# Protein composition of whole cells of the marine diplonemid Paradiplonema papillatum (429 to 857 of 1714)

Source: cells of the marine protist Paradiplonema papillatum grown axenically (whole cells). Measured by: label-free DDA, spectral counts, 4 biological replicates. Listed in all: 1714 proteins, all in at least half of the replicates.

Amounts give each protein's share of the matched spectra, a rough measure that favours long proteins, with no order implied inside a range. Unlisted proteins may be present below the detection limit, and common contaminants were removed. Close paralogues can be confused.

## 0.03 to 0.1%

| id | name |
| --- | --- |
| DIPPA_00024.mRNA.1 |  |
| DIPPA_00043.mRNA.1 | Probable secretory pathway GDP dissociation inhibitor 1 |
| DIPPA_00057.mRNA.1 | Kinesin-like protein unc-104 |
| DIPPA_00104.mRNA.1 | Adenylyl cyclase-associated protein |
| DIPPA_00202.mRNA.1 | Putative arsenite methyltransferase |
| DIPPA_00204.mRNA.1 |  |
| DIPPA_00675.mRNA.1 | hypothetical protein |
| DIPPA_00959.mRNA.1 | tRNA-aminoacylation cofactor ARC1 |
| DIPPA_00960.mRNA.1 | conserved hypothetical protein |
| DIPPA_01137.mRNA.1 | Protein elav |
| DIPPA_01255.mRNA.1 |  |
| DIPPA_01283.mRNA.1 |  |
| DIPPA_01482.mRNA.1 | Lactoylglutathione lyase |
| DIPPA_01497.mRNA.1 | hypothetical protein |
| DIPPA_01521.mRNA.1 | 25 kDa elongation factor 1-beta |
| DIPPA_01624.mRNA.1 | Threonine--tRNA ligase cytoplasmic |
| DIPPA_01692.mRNA.1 | Histidinol dehydrogenase |
| DIPPA_01757.mRNA.1 |  |
| DIPPA_01787.mRNA.1 | Importin subunit alpha-4 |
| DIPPA_01855.mRNA.1 | Phosphoenolpyruvate carboxykinase |
| DIPPA_01872.mRNA.1 | Macrophage infectivity potentiator |
| DIPPA_01907.mRNA.1 |  |
| DIPPA_02089.mRNA.1 |  |
| DIPPA_02091.mRNA.1 | Peptidyl-prolyl cis-trans isomerase C |
| DIPPA_02118.mRNA.1 | hypothetical protein |
| DIPPA_02302.mRNA.1 |  |
| DIPPA_02316.mRNA.1 | conserved hypothetical protein |
| DIPPA_02548.mRNA.1 | Probable short/branched chain specific acyl-CoA dehydrogenase |
| DIPPA_02588.mRNA.1 | Inorganic pyrophosphatase |
| DIPPA_02596.mRNA.1 |  |
| DIPPA_02819.mRNA.1 | hypothetical protein |
| DIPPA_02835.mRNA.1 | Eukaryotic translation initiation factor 3 subunit A |
| DIPPA_02870.mRNA.1 | 2-iminobutanoate/2-iminopropanoate deaminase |
| DIPPA_02875.mRNA.1 |  |
| DIPPA_02902.mRNA.1 |  |
| DIPPA_02932.mRNA.1 | hypothetical protein |
| DIPPA_02950.mRNA.1 |  |
| DIPPA_02990.mRNA.1 | Thioredoxin H-type |
| DIPPA_03000.mRNA.1 | hypothetical protein |
| DIPPA_03039.mRNA.1 | hypothetical protein |
| DIPPA_03130.mRNA.1 |  |
| DIPPA_03368.mRNA.1 |  |
| DIPPA_03410.mRNA.1 | hypothetical protein |
| DIPPA_03494.mRNA.1 | hypothetical protein |
| DIPPA_03518.mRNA.1 |  |
| DIPPA_03634.mRNA.1 | cytochrome C oxidase subunit VI |
| DIPPA_03734.mRNA.1 | calmodulin-like protein containing EF hand domain |
| DIPPA_03805.mRNA.1 |  |
| DIPPA_04008.mRNA.1 | hypothetical protein |
| DIPPA_04229.mRNA.1 | 2-oxoglutarate dehydrogenase mitochondrial |
| DIPPA_04328.mRNA.1 |  |
| DIPPA_04410.mRNA.1 | Isocitrate dehydrogenase |
| DIPPA_04440.mRNA.1 | Protein sum2 |
| DIPPA_04467.mRNA.1 | Serine--tRNA ligase |
| DIPPA_04470.mRNA.1 |  |
| DIPPA_04483.mRNA.1 | Aspartate--tRNA ligase cytoplasmic |
| DIPPA_04500.mRNA.1 | Putative nucleosome assembly protein C364.06 |
| DIPPA_04517.mRNA.1 | Aromatic amino acid aminotransferase DDB_G0287711 |
| DIPPA_04530.mRNA.1 | Versicolorin reductase |
| DIPPA_04565.mRNA.1 | Cys-Gly metallodipeptidase DUG1 |
| DIPPA_04618.mRNA.1 | Diaminopimelate decarboxylase |
| DIPPA_04637.mRNA.1 | L-threonine ammonia-lyase |
| DIPPA_04817.mRNA.1 |  |
| DIPPA_04824.mRNA.1 |  |
| DIPPA_05004.mRNA.1 | Acetyl-CoA carboxylase |
| DIPPA_05202.mRNA.1 | Probable 3-hydroxyacyl-CoA dehydrogenase B0272.3 |
| DIPPA_05398.mRNA.1 |  |
| DIPPA_05427.mRNA.1 |  |
| DIPPA_05483.mRNA.1 | Imidazolonepropionase |
| DIPPA_05541.mRNA.1 | Peroxiredoxin 1 |
| DIPPA_05595.mRNA.1 | Serine/threonine-protein kinase AFC2 |
| DIPPA_05607.mRNA.1 | V-type proton ATPase subunit H |
| DIPPA_05791.mRNA.1 | Coatomer subunit beta' |
| DIPPA_05857.mRNA.1 | hypothetical protein |
| DIPPA_05928.mRNA.1 | hypothetical protein |
| DIPPA_06212.mRNA.1 | Protein elav |
| DIPPA_06228.mRNA.1 |  |
| DIPPA_06331.mRNA.1 |  |
| DIPPA_06384.mRNA.1 |  |
| DIPPA_06429.mRNA.1 |  |
| DIPPA_06444.mRNA.1 | cytochrome c oxidase subunit V |
| DIPPA_06616.mRNA.1 |  |
| DIPPA_06693.mRNA.1 | 26S protease regulatory subunit 10B homolog A |
| DIPPA_06816.mRNA.1 | TPR repeat-containing thioredoxin TDX |
| DIPPA_06897.mRNA.1 | Aminopeptidase M1 |
| DIPPA_07085.mRNA.1 | hypothetical protein |
| DIPPA_07150.mRNA.1 | Eukaryotic translation initiation factor 3 subunit I |
| DIPPA_07302.mRNA.1 | Bifunctional protein FolD 2 |
| DIPPA_07348.mRNA.1 | 60S ribosomal protein L16-A |
| DIPPA_07350.mRNA.1 |  |
| DIPPA_07733.mRNA.1 | Serine/threonine-protein phosphatase alpha-2 isoform |
| DIPPA_07782.mRNA.1 |  |
| DIPPA_08118.mRNA.1 | Eukaryotic translation initiation factor 5 |
| DIPPA_08195.mRNA.1 | 2-oxoisovalerate dehydrogenase subunit beta |
| DIPPA_08450.mRNA.1 | hypothetical protein TM35_000312300 |
| DIPPA_08524.mRNA.1 |  |
| DIPPA_08622.mRNA.1 | DnaJ protein ERDJ3B |
| DIPPA_08627.mRNA.1 | ATP synthase subunit delta mitochondrial |
| DIPPA_08739.mRNA.1 | Eukaryotic translation initiation factor 3 subunit D |
| DIPPA_08781.mRNA.1 | Kinesin heavy chain |
| DIPPA_08822.mRNA.1 | hypothetical protein |
| DIPPA_09002.mRNA.1 | Nucleolar protein 58 |
| DIPPA_09060.mRNA.1 | Probable exo-1 4-beta-xylosidase bxlB |
| DIPPA_09075.mRNA.1 | Very-long-chain 3-oxoacyl-CoA reductase 1 |
| DIPPA_09227.mRNA.1 | hypothetical protein |
| DIPPA_09318.mRNA.1 | DNA ligase |
| DIPPA_09320.mRNA.1 | hypothetical protein |
| DIPPA_09321.mRNA.1 | hypothetical protein |
| DIPPA_09337.mRNA.1 | hypothetical protein |
| DIPPA_09456.mRNA.1 |  |
| DIPPA_09480.mRNA.1 | Probable protein disulfide-isomerase A6 |
| DIPPA_09482.mRNA.1 | 60S ribosomal protein L35a |
| DIPPA_09554.mRNA.1 | Hydroxymethylglutaryl-CoA lyase YngG |
| DIPPA_09647.mRNA.1 | 60S ribosomal protein L28 |
| DIPPA_09940.mRNA.1 |  |
| DIPPA_10005.mRNA.1 | hypothetical protein |
| DIPPA_10014.mRNA.1 |  |
| DIPPA_10225.mRNA.1 | Sex-lethal homolog |
| DIPPA_10281.mRNA.1 | Triosephosphate isomerase |
| DIPPA_10407.mRNA.1 | hypothetical protein |
| DIPPA_10512.mRNA.1 | Aldehyde dehydrogenase family 3 member I1 chloroplastic |
| DIPPA_10523.mRNA.1 | Uracil phosphoribosyltransferase |
| DIPPA_10743.mRNA.1 | hypothetical protein |
| DIPPA_10758.mRNA.1 | 3-oxoacyl-[acyl-carrier protein] reductase reductase (fabG, OAR1) short chain dehydrogenase |
| DIPPA_10854.mRNA.1 |  |
| DIPPA_10890.mRNA.1 | Hydroxylamine reductase |
| DIPPA_10954.mRNA.2 | Aldehyde dehydrogenase family 2 member B4 mitochondrial |
| DIPPA_11049.mRNA.1 |  |
| DIPPA_11076.mRNA.1 | Peptidyl-prolyl cis-trans isomerase B1 |
| DIPPA_11095.mRNA.1 |  |
| DIPPA_11159.mRNA.1 |  |
| DIPPA_11366.mRNA.1 | Dihydropteridine reductase |
| DIPPA_11377.mRNA.1 | Gamma-glutamyl phosphate reductase |
| DIPPA_11401.mRNA.1 | Cystatin-A2 |
| DIPPA_11424.mRNA.1 | Cystatin-A2 |
| DIPPA_11432.mRNA.1 | kinesin |
| DIPPA_11499.mRNA.1 | Phospho-2-dehydro-3-deoxyheptonate aldolase Phe-sensitive |
| DIPPA_11636.mRNA.1 | Paramyosin |
| DIPPA_11655.mRNA.1 | Ubiquitin-activating enzyme E1 2 |
| DIPPA_11668.mRNA.1 | hypothetical protein |
| DIPPA_11702.mRNA.1 |  |
| DIPPA_11751.mRNA.1 | hypothetical protein DQ04_00321030 |
| DIPPA_11830.mRNA.1 | Putative NADP-dependent oxidoreductase YfmJ |
| DIPPA_11895.mRNA.1 | Glycine--tRNA ligase |
| DIPPA_11999.mRNA.1 | Multiprotein-bridging factor 1b |
| DIPPA_12075.mRNA.1 | hypothetical protein |
| DIPPA_12544.mRNA.1 | Putative NADP-dependent oxidoreductase YfmJ |
| DIPPA_12590.mRNA.1 | Arginine--tRNA ligase |
| DIPPA_12835.mRNA.1 | Reticulocyte-binding protein 2 homolog a |
| DIPPA_12853.mRNA.1 | 60S ribosomal protein L6 |
| DIPPA_12898.mRNA.1 | Probable proteasome subunit beta type-1 |
| DIPPA_12955.mRNA.1 | Protein phosphatase 2C |
| DIPPA_12989.mRNA.1 | 3-hydroxyacyl-CoA dehydrogenase type-2 |
| DIPPA_12990.mRNA.1 | Chaperone protein dnaJ 2 |
| DIPPA_13038.mRNA.1 | Translocon-associated protein subunit alpha |
| DIPPA_13281.mRNA.1 | Dolichyl-diphosphooligosaccharide--protein glycosyltransferase subunit 2 |
| DIPPA_13285.mRNA.1 | hypothetical protein |
| DIPPA_13397.mRNA.1 | Gut-specific cysteine proteinase |
| DIPPA_13491.mRNA.1 |  |
| DIPPA_13634.mRNA.1 | 60S ribosomal protein L30 |
| DIPPA_13676.mRNA.1 | hypothetical protein |
| DIPPA_13695.mRNA.1 | RNA-binding protein sym-2 |
| DIPPA_13773.mRNA.1 | 10 kDa chaperonin |
| DIPPA_13995.mRNA.1 | argonaute-like protein 1 |
| DIPPA_14072.mRNA.1 |  |
| DIPPA_14229.mRNA.1 | 26S proteasome non-ATPase regulatory subunit 2 homolog A |
| DIPPA_14231.mRNA.1 | Proteasome subunit alpha type-2 |
| DIPPA_14349.mRNA.1 | 3-hydroxyanthranilate 3 4-dioxygenase |
| DIPPA_14401.mRNA.1 | hypothetical protein |
| DIPPA_14412.mRNA.1 | Kinesin-like protein unc-104 |
| DIPPA_14616.mRNA.1 |  |
| DIPPA_14619.mRNA.1 | hypothetical protein |
| DIPPA_14778.mRNA.1 | Catalase-peroxidase 1 |
| DIPPA_14817.mRNA.1 | S-methyl-5'-thioadenosine phosphorylase |
| DIPPA_14838.mRNA.1 | hypothetical protein |
| DIPPA_14988.mRNA.1 | hypothetical protein |
| DIPPA_15033.mRNA.1 | GMP synthase |
| DIPPA_15177.mRNA.1 |  |
| DIPPA_15225.mRNA.1 | Elongation factor G mitochondrial |
| DIPPA_15290.mRNA.1 | Acyl-CoA dehydrogenase |
| DIPPA_15366.mRNA.1 | hypothetical protein |
| DIPPA_15416.mRNA.1 |  |
| DIPPA_15714.mRNA.1 | Regulator of nonsense transcripts 1 homolog |
| DIPPA_15725.mRNA.1 | Histidine-rich membrane protein KE4 homolog 1 |
| DIPPA_15816.mRNA.1 | Cytochrome c1 heme protein |
| DIPPA_15906.mRNA.1 | Protein disulfide-isomerase |
| DIPPA_15967.mRNA.1 | Probable succinyl-CoA:3-ketoacid coenzyme A transferase mitochondrial |
| DIPPA_16002.mRNA.1 |  |
| DIPPA_16114.mRNA.1 | Sex-lethal homolog |
| DIPPA_16150.mRNA.1 | hypothetical protein |
| DIPPA_16160.mRNA.1 | Venom serine carboxypeptidase |
| DIPPA_16342.mRNA.1 |  |
| DIPPA_16419.mRNA.1 | Major vault protein |
| DIPPA_16504.mRNA.1 | hypothetical protein |
| DIPPA_16542.mRNA.1 | Activator of 90 kDa heat shock protein ATPase homolog |
| DIPPA_16565.mRNA.1 |  |
| DIPPA_16742.mRNA.1 | hypothetical protein |
| DIPPA_16879.mRNA.1 | Proteasome subunit beta type-1 |
| DIPPA_17068.mRNA.1 | Dihydrolipoyllysine-residue succinyltransferase component of 2-oxoglutarate dehydrogenase complex, mitochondrial |
| DIPPA_17086.mRNA.1 | Probable medium-chain specific acyl-CoA dehydrogenase mitochondrial |
| DIPPA_17497.mRNA.1 | 60S ribosomal protein L17 |
| DIPPA_17499.mRNA.1 | 3-oxoacyl-[acyl-carrier-protein] reductase FabG |
| DIPPA_17612.mRNA.1 | Adenylate kinase 1 chloroplastic |
| DIPPA_17707.mRNA.1 | ABC transporter E family member 2 |
| DIPPA_17801.mRNA.1 | hypothetical protein |
| DIPPA_17900.mRNA.1 | Cytochrome c peroxidase mitochondrial |
| DIPPA_17995.mRNA.1 | Pectate trisaccharide-lyase |
| DIPPA_18015.mRNA.1 | Uncharacterized protein MT3508 |
| DIPPA_18021.mRNA.1 | Mitochondrial GTP/GDP carrier protein 1 |
| DIPPA_18049.mRNA.1 | Alanine aminotransferase 2 |
| DIPPA_18207.mRNA.1 | Branched-chain-amino-acid aminotransferase |
| DIPPA_18234.mRNA.1 |  |
| DIPPA_18304.mRNA.1 | Proteasome subunit alpha type-1 |
| DIPPA_18343.mRNA.1 | Probable aminomethyltransferase mitochondrial |
| DIPPA_18463.mRNA.1 | flagellar protein essential for flagellar pocket biogenesis |
| DIPPA_18478.mRNA.1 |  |
| DIPPA_18644.mRNA.1 | Probable 3-hydroxybutyryl-CoA dehydrogenase |
| DIPPA_18705.mRNA.1 | Ras-related protein RABB1c |
| DIPPA_18722.mRNA.1 |  |
| DIPPA_18782.mRNA.1 | hypothetical protein |
| DIPPA_18813.mRNA.1 | Eukaryotic translation initiation factor 2 subunit alpha |
| DIPPA_18946.mRNA.1 | hypothetical protein |
| DIPPA_19068.mRNA.1 | Proteasome subunit alpha type-4 |
| DIPPA_19232.mRNA.1 | hypothetical protein DQ04_00191280 |
| DIPPA_19245.mRNA.1 | ADP-ribosylation factor |
| DIPPA_19270.mRNA.1 |  |
| DIPPA_19333.mRNA.1 | Long-chain-fatty-acid--CoA ligase |
| DIPPA_19335.mRNA.1 | hypothetical protein |
| DIPPA_19348.mRNA.1 | hypothetical protein |
| DIPPA_19400.mRNA.1 | hypothetical protein |
| DIPPA_19686.mRNA.1 | hypothetical protein |
| DIPPA_19854.mRNA.1 | Uncharacterized protein C458.02c |
| DIPPA_19911.mRNA.1 | Phenylalanine--tRNA ligase beta subunit |
| DIPPA_19927.mRNA.1 | Isovaleryl-CoA dehydrogenase mitochondrial |
| DIPPA_19967.mRNA.1 | hypothetical protein |
| DIPPA_20171.mRNA.1 | hypothetical protein |
| DIPPA_20507.mRNA.1 | EH domain-containing protein 2 |
| DIPPA_20604.mRNA.1 | Polypyrimidine tract-binding protein homolog 3 |
| DIPPA_20613.mRNA.1 | hypothetical protein |
| DIPPA_20614.mRNA.1 |  |
| DIPPA_20868.mRNA.1 | hypothetical protein |
| DIPPA_21020.mRNA.1 | Succinate dehydrogenase iron-sulfur subunit mitochondrial |
| DIPPA_21064.mRNA.1 | V-type proton ATPase subunit D |
| DIPPA_21213.mRNA.1 | RNA-binding protein putative |
| DIPPA_21285.mRNA.1 | Prohibitin-4 mitochondrial |
| DIPPA_21434.mRNA.1 | Ubiquitin-like modifier-activating enzyme 1 |
| DIPPA_21447.mRNA.1 | Protein couch potato |
| DIPPA_21482.mRNA.1 |  |
| DIPPA_21498.mRNA.1 | 40S ribosomal protein S17-3 |
| DIPPA_21643.mRNA.1 | hypothetical protein DQ04_00571070 |
| DIPPA_21666.mRNA.1 |  |
| DIPPA_21767.mRNA.1 | L-lactate dehydrogenase |
| DIPPA_21800.mRNA.1 | 40S ribosomal protein S6 |
| DIPPA_21985.mRNA.1 | hypothetical protein |
| DIPPA_22175.mRNA.1 | Mitogen-activated protein kinase kinase kinase A |
| DIPPA_22217.mRNA.1 | Probable polygalacturonase |
| DIPPA_22371.mRNA.1 | Adenylosuccinate synthetase |
| DIPPA_22523.mRNA.1 | Protein P18 mitochondrial |
| DIPPA_22545.mRNA.1 | hypothetical protein |
| DIPPA_22570.mRNA.1 | hypothetical protein conserved |
| DIPPA_22642.mRNA.1 |  |
| DIPPA_22852.mRNA.1 | glycosomal membrane protein |
| DIPPA_23120.mRNA.1 | Purine nucleoside phosphorylase |
| DIPPA_23163.mRNA.1 |  |
| DIPPA_23265.mRNA.1 | Cold shock domain-containing protein 4 |
| DIPPA_23281.mRNA.1 | Cold shock domain-containing protein 4 |
| DIPPA_23334.mRNA.1 |  |
| DIPPA_23443.mRNA.1 | hypothetical protein |
| DIPPA_23471.mRNA.1 | Caltractin |
| DIPPA_23484.mRNA.1 | 3-hydroxybutyryl-CoA dehydratase-like protein mitochondrial |
| DIPPA_23705.mRNA.1 | hypothetical protein |
| DIPPA_23738.mRNA.1 |  |
| DIPPA_23936.mRNA.1 | 60S ribosomal protein L38 |
| DIPPA_24131.mRNA.1 | Inactive glutathione S-transferase D3 |
| DIPPA_24150.mRNA.1 | hypothetical protein |
| DIPPA_24210.mRNA.1 | Homogentisate 1 2-dioxygenase |
| DIPPA_24329.mRNA.1 | Tyrosine aminotransferase |
| DIPPA_24371.mRNA.1 | calmodulin-like protein containing EF hand domain |
| DIPPA_24421.mRNA.1 | Eukaryotic translation initiation factor 3 subunit E |
| DIPPA_24472.mRNA.1 | 60S ribosomal protein L32-A |
| DIPPA_24500.mRNA.1 | Probable glutamate--tRNA ligase cytoplasmic |
| DIPPA_24589.mRNA.1 | 40S ribosomal protein S27 |
| DIPPA_24638.mRNA.1 | Electron transfer flavoprotein-ubiquinone oxidoreductase mitochondrial |
| DIPPA_24665.mRNA.1 | Eukaryotic translation initiation factor 3 subunit B |
| DIPPA_24767.mRNA.1 | Kinesin-like protein KIP2 |
| DIPPA_24788.mRNA.1 | Myosin heavy chain kinase B |
| DIPPA_24826.mRNA.1 | 40S ribosomal protein S28-B |
| DIPPA_25074.mRNA.1 | Saccharopine dehydrogenase |
| DIPPA_25191.mRNA.1 | 2-oxoglutarate dehydrogenase mitochondrial |
| DIPPA_25414.mRNA.1 | hypothetical protein |
| DIPPA_25824.mRNA.1 | Eukaryotic translation initiation factor 3 subunit C |
| DIPPA_25913.mRNA.1 | Uncharacterized protein L780 |
| DIPPA_25924.mRNA.1 | Uncharacterized serine carboxypeptidase F13S12.6 |
| DIPPA_26062.mRNA.1 | 13 kDa ribonucleoprotein-associated protein |
| DIPPA_26183.mRNA.1 |  |
| DIPPA_26209.mRNA.1 | Caltractin |
| DIPPA_26237.mRNA.1 | Nuclear transport factor 2 |
| DIPPA_26474.mRNA.1 | Calcium-binding protein CML19 |
| DIPPA_26538.mRNA.1 | hypothetical protein |
| DIPPA_26607.mRNA.1 | Malate dehydrogenase glyoxysomal |
| DIPPA_26661.mRNA.1 |  |
| DIPPA_26684.mRNA.1 | 60S ribosomal protein L13 |
| DIPPA_26814.mRNA.1 | 2 3-bisphosphoglycerate-independent phosphoglycerate mutase |
| DIPPA_27139.mRNA.1 | Lysosomal aspartic protease |
| DIPPA_27174.mRNA.1 | Hsp90 co-chaperone Cdc37 |
| DIPPA_27283.mRNA.1 | D-3-phosphoglycerate dehydrogenase |
| DIPPA_27291.mRNA.1 | hypothetical protein |
| DIPPA_27292.mRNA.1 | Tauropine dehydrogenase |
| DIPPA_27690.mRNA.1 | Serine carboxypeptidase-like 21 |
| DIPPA_27945.mRNA.1 | DNA-binding protein HEXBP |
| DIPPA_28018.mRNA.1 | FK506-binding protein 4 |
| DIPPA_28098.mRNA.1 | dUTP diphosphatase |
| DIPPA_28109.mRNA.1 | hypothetical protein |
| DIPPA_28118.mRNA.1 | Malate dehydrogenase |
| DIPPA_28182.mRNA.1 | La protein homolog |
| DIPPA_28285.mRNA.1 | Proteasome subunit alpha type-5 |
| DIPPA_28314.mRNA.1 | Tyrosine--tRNA ligase 2, cytoplasmic |
| DIPPA_28393.mRNA.1 |  |
| DIPPA_28437.mRNA.1 | Metacaspase-1 |
| DIPPA_28608.mRNA.1 | glycosomal membrane protein putative |
| DIPPA_28765.mRNA.1 |  |
| DIPPA_28784.mRNA.1 | hypothetical protein |
| DIPPA_28807.mRNA.1 | hypothetical protein |
| DIPPA_29025.mRNA.1 | Probable nucleoredoxin 1 |
| DIPPA_29035.mRNA.1 | 26S protease regulatory subunit 7 |
| DIPPA_29209.mRNA.1 | Electron transfer flavoprotein subunit beta |
| DIPPA_29274.mRNA.1 | Beta-galactosidase 8 |
| DIPPA_29368.mRNA.1 | Cysteine synthase chloroplastic/chromoplastic |
| DIPPA_29442.mRNA.1 | Adenine phosphoribosyltransferase |
| DIPPA_29524.mRNA.1 | Thiamine biosynthesis multifunctional protein ThiED |
| DIPPA_29954.mRNA.1 | hypothetical protein |
| DIPPA_30382.mRNA.1 |  |
| DIPPA_30477.mRNA.1 | hypothetical protein TM35_000152700 |
| DIPPA_30731.mRNA.1 | hypothetical protein |
| DIPPA_30772.mRNA.1 |  |
| DIPPA_30776.mRNA.1 | Calcium-binding protein NCSA |
| DIPPA_31118.mRNA.1 | Thermospermine synthase ACAULIS5 |
| DIPPA_31120.mRNA.1 | Casein kinase II subunit alpha |
| DIPPA_31248.mRNA.1 | 5-methyltetrahydropteroyltriglutamate--homocysteine methyltransferase |
| DIPPA_31379.mRNA.1 | Glutathione S-transferase 1 |
| DIPPA_31418.mRNA.1 | Peptidyl-prolyl cis-trans isomerase |
| DIPPA_31508.mRNA.1 | hypothetical protein |
| DIPPA_31523.mRNA.1 | V-type proton ATPase subunit E |
| DIPPA_31628.mRNA.1 | Lipase |
| DIPPA_31666.mRNA.1 | Uncharacterized serine carboxypeptidase F41C3.5 |
| DIPPA_31721.mRNA.1 | Translocon-associated protein subunit beta |
| DIPPA_31883.mRNA.1 | Ubiquitin-conjugating enzyme E2-16 kDa |
| DIPPA_31927.mRNA.1 | hypothetical protein |
| DIPPA_32492.mRNA.1 | E3 ubiquitin ligase complex SCF subunit scon-3 |
| DIPPA_32619.mRNA.1 |  |
| DIPPA_32710.mRNA.1 | hypothetical protein |
| DIPPA_32711.mRNA.1 | 3-methylmercaptopropionyl-CoA dehydrogenase |
| DIPPA_32725.mRNA.1 | succinate dehydrogenase subunit |
| DIPPA_32745.mRNA.1 | Aspartyl aminopeptidase 4 |
| DIPPA_32749.mRNA.1 | GTP-binding protein TypA/BipA homolog |
| DIPPA_32788.mRNA.1 | Superoxide dismutase |
| DIPPA_32971.mRNA.1 | predicted protein |
| DIPPA_33024.mRNA.1 | hypothetical protein |
| DIPPA_33088.mRNA.1 | Succinate dehydrogenase iron-sulfur subunit 2 mitochondrial |
| DIPPA_33209.mRNA.1 | Cold shock domain-containing protein 4 |
| DIPPA_33220.mRNA.1 | hypothetical protein |
| DIPPA_33307.mRNA.1 | hypothetical protein |
| DIPPA_33407.mRNA.1 | Calmodulin |
| DIPPA_33575.mRNA.1 | hypothetical protein AMSG_11957 |
| DIPPA_33802.mRNA.1 | Proteasome subunit alpha type-3 |
| DIPPA_34022.mRNA.1 | hypothetical protein Tco025E_05491 |
| DIPPA_34172.mRNA.1 | Thiamine thiazole synthase 2 |
| DIPPA_34270.mRNA.1 | hypothetical protein |
| DIPPA_34501.mRNA.1 | Proteasome subunit beta type-5 |
| DIPPA_34509.mRNA.1 |  |
| DIPPA_34621.mRNA.1 | 60S ribosomal protein L22 |
| DIPPA_34756.mRNA.1 | Methylenetetrahydrofolate reductase 2 |
| DIPPA_34768.mRNA.1 | hypothetical protein |
| DIPPA_34862.mRNA.1 |  |
| DIPPA_35068.mRNA.1 | 26S proteasome non-ATPase regulatory subunit 4 homolog |
| DIPPA_35107.mRNA.1 | Fatty acid oxidation complex subunit alpha |
| DIPPA_35140.mRNA.1 | Aldose 1-epimerase |
| DIPPA_35494.mRNA.1 | Protein henna |
| DIPPA_35546.mRNA.1 | Probable glutathione S-transferase 6 |
| DIPPA_35657.mRNA.1 | ATP-dependent RNA helicase FAL1 |
| DIPPA_35865.mRNA.1 |  |
| DIPPA_51020.mRNA.1 |  |
| DIPPA_51590.mRNA.1 |  |
| DIPPA_55672.mRNA.1 | Putative uncharacterized protein |
| DIPPA_58675.mRNA.1 | Cystathionine beta-synthase |
| DIPPA_62031.mRNA.1 | Alcohol dehydrogenase (NADP+)-like protein |
| DIPPA_70019.mRNA.1 | hypothetical conserved protein |
| DIPPA_70020.mRNA.1 | uS10 - 40S ribosomal protein S20 |
| DIPPA_70102.mRNA.1 | hypothetical protein |
| TR108626__c4_g1_i1__m.24593 | #MITO 1 Predotar #PFAM PF00933.16 Glyco_hydro_3 Glycosyl hydrolase family 3 N terminal domain |
| TR116518__c3_g1_i1__m.27004 | #MITO 0 #PFAM PF01053.15 Cys_Met_Meta_PP Cys/Met metabolism PLP-dependent enzyme |
| TR118635__c0_g1_i1__m.27680 | #MITO 0 #PFAM - #BLASTP_UNIREF90 6e-59 hypothetical protein |
| TR133520__c8_g2_i1__m.32469 | #MITO 1 Mitoprot #PFAM PF00125.19 Histone Core histone H2A/H2B/H3/H4 #BLASTP_UNIREF90 7e-18 Histone H2B |
| TR35232__c0_g1_i1__m.4307 |  |
| TR45234__c0_g1_i1__m.5618 | #MITO 4 Cello,Predotar,TargetP,Mitoprot #PFAM - #BLASTP_UNIREF90 - |
| TR68999__c2_g3_i3__m.12033 | #MITO 4 Predotar,TargetP,Mitoprot,HMMTOP #PFAM PF00012.15 HSP70 Hsp70 protein |
| TR81665__c0_g1_i1__m.16197 | #MITO 0 #PFAM 2 x PF00076.17 RRM_1 RNA recognition motif. (a.k.a. RRM, RBD, or RNP domain) |

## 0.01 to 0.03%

| gene or accession | name |
| --- | --- |
| DIPPA_00062.mRNA.1 | Citrate/oxoglutarate carrier protein |
| DIPPA_00096.mRNA.1 | Ubiquitin carboxyl-terminal hydrolase 13 |
| DIPPA_00151.mRNA.1 |  |
| DIPPA_01216.mRNA.1 |  |
| DIPPA_03248.mRNA.1 | hypothetical protein |
| DIPPA_03370.mRNA.1 | Glutathione reductase chloroplastic/mitochondrial |
| DIPPA_11149.mRNA.1 | Eukaryotic translation initiation factor 3 subunit K |
| DIPPA_12843.mRNA.1 | RNA-binding protein BRN1 |
| DIPPA_13182.mRNA.1 | Methylmalonyl-CoA epimerase mitochondrial |
| DIPPA_14424.mRNA.1 | Serine-threonine kinase receptor-associated protein |
| DIPPA_14483.mRNA.1 | 12 kDa FK506-binding protein |
| DIPPA_15671.mRNA.1 | Probable leucine aminopeptidase 1 |
| DIPPA_16075.mRNA.1 | Caltractin |
| DIPPA_16372.mRNA.1 | Glutathione S-transferase 4 |
| DIPPA_16423.mRNA.1 | Thioredoxin reductase SEP1 |
| DIPPA_19599.mRNA.1 | Cytochrome b2 mitochondrial |
| DIPPA_19890.mRNA.1 | hypothetical protein |
| DIPPA_20793.mRNA.1 | hypothetical protein |
| DIPPA_21573.mRNA.1 | Glutathione S-transferase P |
| DIPPA_21763.mRNA.1 | Histone H2A-IV |
| DIPPA_23659.mRNA.1 | uncharacterized protein |
| DIPPA_27502.mRNA.1 | Thioredoxin |
| DIPPA_28163.mRNA.1 | Probable valine--tRNA ligase cytoplasmic |
| DIPPA_30398.mRNA.1 | hypothetical protein |
| DIPPA_30886.mRNA.1 | hypothetical protein |
| DIPPA_31376.mRNA.1 | hypothetical protein |
| DIPPA_32343.mRNA.1 | ATP sulfurylase 1 chloroplastic |
| DIPPA_33311.mRNA.1 | Replication protein A 70 kDa DNA-binding subunit C |
| DIPPA_35637.mRNA.1 | Heat shock protein 70 2 |
| DIPPA_70092.mRNA.1 | Uncharacterized protein |
| TR63214__c2_g1_i1__m.10097 | #MITO 1 HMMTOP #PFAM 6 x PF00400.27 WD40 WD domain, G-beta repeat |
| TR64130__c0_g1_i1__m.10554 | #MITO 2 Cello,HMMTOP #PFAM 3 x PF00153.22 Mito_carr Mitochondrial carrier protein #BLASTP_UNIREF90 2e-158 Uncharacterized protein |